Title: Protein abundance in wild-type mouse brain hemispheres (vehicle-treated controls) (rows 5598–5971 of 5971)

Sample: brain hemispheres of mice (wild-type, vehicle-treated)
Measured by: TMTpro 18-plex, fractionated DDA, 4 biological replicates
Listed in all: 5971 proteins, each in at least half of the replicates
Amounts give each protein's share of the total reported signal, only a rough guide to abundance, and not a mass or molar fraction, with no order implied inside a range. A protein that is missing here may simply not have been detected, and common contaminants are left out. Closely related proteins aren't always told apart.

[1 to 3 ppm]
Aaas
Abtb3
Acad11
Adck5
Aff4
Ahdc1
Ajap1
Aldh1l2
Ankrd34b
Arhgap6
Arhgef10l
Arih2
Armcx2
Atp11b
Atp6v0a2
B630019K06Rik
Cacng2
Ccdc97
Ccnk
Cdh12
Cdh5
Cdk7
Cep41
Cfap410
Chd3
Chrm1
Cldn10
Clock/Ipo8
Coch
Csnk1d
Ctss
Cyp2s1
Dab2
Daglb
Dcc
Dcp1a
Ddrgk1
Dennd4c
Dennd5a
Depdc5
Dhps
Dhrs11
Dnah14
Dnah8
Dok6
Dusp28
Dvl1
Dync2i2
Ebag9
Ebp
Ei24
Eif4ebp2
Elac2
Elmod2
Eloa
Elp5
Ephb3
Fam13c
Fam241b
Fastkd2
Fbn1
Fbxl18
Fbxl4
Fcho2
Fez1
Fip1l1
Frmd5
Fundc1
Gab2
Garem1
Gas2
Gfra1
Ggact
Ggt1
Git2
Glra3/Glra4
Golga1
Gpalpp1
Gpam
Gpkow
Grb10
Grik5
Gtf2e1
H2-D1/H2-L
Hcn3
Hirip3
Hivep2
Hs1bp3
Hspa14
Ifit1
Ifngr1
Ift140
Ighm
Ints1
IntS13
Itfg2
Itih5
Itpkb
Kank3
Kcmf1
Kcnh1
Kcnh7
Kcnj9
Kif21b
Kirrel3
Kmt2e
Las1l
Lemd2
Lmf2
Lpin1
Lrrc4c
Lrrc75a
Ltbp4
Lyar
Map3k12
Mb
Mdn1
Mef2c
Mib2
Miga1
Mmp17
Mphosph8
Mrpl35
Mrtfa
Msh2
Mxra7
Myh13
Mysm1
N4bp1
Nab2
Nat10
Ncoa1
Necab3
Nes
Nexn
Nfx1
Nhp2
Nhsl1
Nhsl3
Nipal4
Nkiras2
Nphp1
Nr2c2
Nsrp1
Otud4
Pak4
Pak6
Pald1
Pank1
Parg
Pdzd4
Pelp1
Pet100
Phf10
Pip4p2
Pkn1
Plekha7
Plekhg1
Plekhm2
Plpp1
Plpp6
Pnpla7
Poglut3
Poll
Polr3e
Ppp1r3e
Ppp1r3g
Ppp2r2b
Ppp4r2
Prorsd1
Pter
Ptpn12
Ptpn3
Ptpn6
Ptprm
Ptpru
Uncharacterized protein C1orf21 homolog (Q8K207)
UPF0449 protein C19orf25 homolog (Q9D7E4)
Qtrt1
Rab3b
Rab3d
Ralgapa2
Ramac
Rapgef5
Rapgef6
Rbbp6
Rbck1
Rbm27
Rcbtb1
Rcbtb2
Retreg1
Rnf126
Rnf170
Rprd2
Rps6ka4
Rtn4r
Sanbr
Satb1
Sdc3
Selenoi
Senp3
Serac1
Serhl
Setd1a
Sike1
Sipa1l2
Slc12a4
Slc15a2
Slc17a5
Slc22a4
Slc2a6
Slc45a4
Slc7a10
Slc7a6
Smad2
Smarcc1
Smg9
Smyd3
Sowahb
Sox5
Spats2l
Speg
Srsf9
Ss18l1
Stard7
Swi5
Sybu
Syne2
Tac1
Taf9b/Taf9
Tasor
Tbc1d1
Tbc1d23
Timm21
Tle3
Tle4
Tm9sf1
Tmem108
Tmem126b
Tmem132c/Tmem132d
Tmem178a
Tmem63c
Tnip1
Tox2
Tox4/Tox/Tox3
Tpgs1
Tram1
Trim56
Trmt9b
Txnrd3
Ugt8
Ulk1
Unc13b
Unc79
Uqcc4
Urgcp
Uri1
Usp13
Usp22
Usp34
Usp48
Usp54
Usp6nl
Vamp8
Vps9d1
Vrk1
Vwa5b2
Wdr35
Wwp2
Yap1
Ybx3
Ypel5
Ythdc1
Ythdc2
Ythdf2
Yy1
Zc3hc1
Zdhhc20
Zmym2/Zmym5
Zmym4
Znf219
Znf385a
Znf608
Znf830
Zswim8

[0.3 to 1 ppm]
Abca7
Apbb2
Apc2
Atp11c
Atp9b
Bche
C2cd2
Ca12
Casc3
Ccdc120
Cic
Crtc3
Ctu2
Dcaf5
Ddx18
Deptor
Drp2
Eif4enif1
Entpd5
Epb41l5
Fam8a1
Fbxo4
Fbxo42
Fkbp9
Frs2
Gpn1
Grin3a
Gtf3c6
Herc2
Hrh1
Ift56
Insyn2a
Ireb2
Itpr2
Kank4
Kctd3
Khnyn
Kif1c
Klhl26
Ldhd
Limd1
Lpin2
Map3k2
Mcmbp
Mtrfr
Myo9b
Pdpn
Pigu
Pin4
Pofut2
Ppfibp2
Ppm1k
Ppp1r10
Rbm15
Rbm6
Rnf11
Rrp1
Sde2
Sec61b
Sema6b
Serinc3
Sgsm2
Sh3bp4
Snx14
Srrm3
Steap3
Syt10
Taf12
Tbc1d22b
Tia1
Tmf1
Tns2
Tp53bp2
Tusc1
Ubr7
Usf2/Usf1
Usp12
Wdr33
Yipf6
Zeb1
Zfyve28
Znf687

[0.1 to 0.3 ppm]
Arhgap27
Dap
Kcnd1
Lrch3
Prpf40b
Snrpf

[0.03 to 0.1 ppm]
Hmbox1